== col-119 – Nematode cuticle collagen N-terminal domain-containing protein, Caenorhabditis elegans [Q18799] ==

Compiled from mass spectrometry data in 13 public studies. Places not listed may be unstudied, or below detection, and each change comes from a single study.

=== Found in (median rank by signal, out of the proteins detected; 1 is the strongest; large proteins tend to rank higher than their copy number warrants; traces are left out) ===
* young adult	no. 990 of 5400 (1 study)
* whole body	no. 1200 of 5100 (4 studies, 910 to 2900)
* whole organism	no. 1200 of 4100 (2 studies, 780 to 1600)
* whole animal	no. 2000 of 5000 (3 studies, 1100 to 2600)
* adult worm	no. 1300 of 2100 (1 study)

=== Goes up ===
* day 6 vs day 0, wild type [insoluble protein aggregates from Caenorhabditis elegans]: 6x (n=3)

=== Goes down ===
* adult day 10 vs adult day 1 [single whole adult Caenorhabditis elegans worms]: quantified only in Day 1 (n=10)
* adult day 10 vs adult day 5 [single whole adult Caenorhabditis elegans worms]: quantified only in Day 5 (n=10)
* cisplatin (300 ug/ml, 6 h) vs untreated, in sek-1 mutants [1-day-old adult Caenorhabditis elegans sek-1 mutant worms]: 1.6x (n=4)

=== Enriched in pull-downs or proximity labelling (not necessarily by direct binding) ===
* SUTU-7::TurboID pull-down vs rab-3 promoter TurboID control pull-down [streptavidin pull-downs from whole-worm lysates of Caenorhabditis elegans]: quantified only in SUTU-7 TurboID (n=3)

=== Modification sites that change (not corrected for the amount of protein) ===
* K8 ubiquitination (diGly remnant on lysine) (Q18799): rpn-6 RNAi vs empty-vector RNAi [whole day-5 adult Caenorhabditis elegans worms]: 4.6x lower (n=3)